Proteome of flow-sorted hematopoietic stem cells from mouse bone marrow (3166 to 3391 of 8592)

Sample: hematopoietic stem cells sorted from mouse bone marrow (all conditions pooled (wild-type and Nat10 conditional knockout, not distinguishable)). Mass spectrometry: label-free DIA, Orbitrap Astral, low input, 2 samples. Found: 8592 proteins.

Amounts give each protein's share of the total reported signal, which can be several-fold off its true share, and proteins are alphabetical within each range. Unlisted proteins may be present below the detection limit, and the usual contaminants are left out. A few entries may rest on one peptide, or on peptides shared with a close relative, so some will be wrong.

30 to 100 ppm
  Aamdc
  Abcd3
  Afg2a
  Agpat5
  Ankle2
  Arap3
  Arpc1a
  Ate1
  Bccip
  Birc6
  Brd8
  Bst2
  Btnl9
  Bud31
  C2cd2
  Cactin
  Cars1
  Ccdc51
  Ccnk
  Cdc26
  Cdc45
  Cdk13
  Cfap20
  Chd2
  Clip1
  Cnot3
  Coa7
  Cops6
  Coro2b
  Cpsf4
  Crip2
  Crlf3
  Crocc
  Csnk1g2
  Csrp2
  Cstb
  Ctbs
  Ctdnep1
  Ctdp1
  Cxxc1
  Cyld
  Cyrib
  Dctpp1
  Ddx20
  Dera
  Dhrs13
  Diaph2
  Dnajb1
  Dtx3l
  Dus3l
  Ecm1
  Edem3
  Efr3a
  Eif4g3
  Eml5
  Eng
  Ensa
  ENSEMBL:ENSBTAP00000018574, taurus) 55 kDa protein
  Ep400
  Exoc2
  Exoc4
  Extl2
  Ezh2
  F13a1
  Fto
  Gak
  Gdpd2
  Get4
  Gfpt1
  Ggh
  Gimap5/Gimap3
  Gins3
  Gne
  Gng11
  Gphn
  Gpr108
  Gps2
  Gtf3c5
  Gucy1b1
  Hat1
  Hbb-b1
  Hectd3
  Herc4
  Hexim1
  Hmbox1
  Hmg20a
  Ica1
  Ifih1
  Ifngr1
  Ints12
  Irf3
  Irf9
  Isoc2a
  Ivns1abp
  Kank2
  Kif4
  Knop1
  Kpna1
  Kras
  Lactb2
  Lama2
  Limd2
  Lman2l
  Mak16
  Man2c1
  Map4k1
  Mbnl2
  Med16
  Mettl16
  Mfsd2b
  Micu1
  Mios
  Mlycd
  Mmp14
  Mms19
  Mocs2
  Mphosph10
  Mrpl2
  Mrpl32
  Mrps31
  Mrps7
  Msrb2
  Mtmr12
  Mycbp2
  Nagk
  Napg
  Nelfcd
  Nid1
  Nln
  Nop10
  Nosip
  Nt5c3b
  Odr4
  Oxa1l
  Parp12
  Pcnt
  Pdpr
  Pecr
  Pef1
  Phf11
  Piezo1
  Plod2
  Polr1a
  Ppic
  Ppif
  Ppm1a
  Prex1
  Prkca
  Prkcq
  Prkrip1
  Prune1
  Ptp4a2
  Ptprb
  Pus10
  Q80X32, UPF0461 protein C5orf24 homolog
  Rab12
  Rab13
  Rab4a
  Rabl3
  Ranbp10
  Rasgrp2
  Rcsd1
  Recql5
  Rexo4
  Ripor1
  Ripply3
  Rnaseh2a
  RO60
  Rprd1a
  Rps6ka4
  Rras2
  Runx3
  S100a8
  Sbno2
  Scaf1
  Scamp2
  Sh3kbp1
  Slamf1
  Slc12a2
  Slc18a2
  Slc35b4
  Slc35f6
  Smarcad1
  Smg1
  Snf8
  Spag9
  Ssr2
  Stxbp3
  Supv3l1
  Syne2
  Tacc1
  Tapbpl
  Tbcd
  Tbk1
  Tbrg4
  Terf2ip
  Tes
  Thumpd3
  Tmem131l
  Tmem260
  Tmlhe
  Tnks1bp1
  Toe1
  Tor1a
  Trim47
  Trim56
  Trmt5
  Trpv2
  Tubgcp3
  Twf2
  Uaca
  Ube4b
  Ubfd1
  Upf2
  Usp4
  Utp3
  Vbp1
  Vps45
  Vps4a
  Wdfy3
  Wdr26
  Xaf1
  Yars2
  Ythdc1
  Zeb1
  Zfpm1